# XPO7 (Importin N-terminal domain-containing protein), Felis catus

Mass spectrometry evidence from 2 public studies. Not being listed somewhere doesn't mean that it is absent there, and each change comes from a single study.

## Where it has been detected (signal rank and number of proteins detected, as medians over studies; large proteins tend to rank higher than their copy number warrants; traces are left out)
• renal cortex: rank 1300 of 2600 (1 study)
• renal medulla: rank 1500 of 2400 (1 study)
• oocytes: rank 2100 of 3200 (1 study)